Title: ENG (Endoglin), Sus scrofa

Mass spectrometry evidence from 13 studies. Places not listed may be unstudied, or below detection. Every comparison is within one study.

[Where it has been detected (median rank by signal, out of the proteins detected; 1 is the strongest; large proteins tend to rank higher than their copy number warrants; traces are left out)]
* anterior pituitary cells; no. 1200 of 6400 (1 study)
* glomerulus; no. 590 of 1400 (1 study)
* right atrium; no. 1600 of 5200 (1 study)
* lung; no. 1700 of 4600 (1 study)
* liver; no. 2000 of 5600 (1 study)
* left ventricle; no. 1900 of 5000 (1 study)
* heart; no. 1300 of 2400 (1 study)
* right ventricle; no. 2100 of 5000 (1 study)
* left atrium; no. 2100 of 5200 (1 study)
* heart left ventricle; no. 1800 of 3500 (1 study)
* lung; no. 2100 of 4200 (2 studies, 1500 to 2700)
* longissimus dorsi muscle; no. 2400 of 5100 (1 study)
* muscle satellite cells; no. 1700 of 2700 (1 study)
* pancreas; no. 2900 of 6000 (1 study)
* endometrium; no. 2800 of 5100 (1 study)